## COL7A1 (Collagen type VII alpha 1 chain), Canis lupus

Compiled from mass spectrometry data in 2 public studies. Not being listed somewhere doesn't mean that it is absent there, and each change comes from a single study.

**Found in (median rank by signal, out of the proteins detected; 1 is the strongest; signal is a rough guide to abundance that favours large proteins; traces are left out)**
mammary tumor — no. 920 of 2000 (1 study)

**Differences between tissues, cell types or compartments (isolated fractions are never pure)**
SEC fraction 3 (EV-enriched) vs intact CSF — pooled cerebrospinal fluid from dogs — 220-fold higher (n=3)
SEC fraction 3 vs SEC fraction 5 — pooled cerebrospinal fluid from dogs — 13-fold higher (n=3)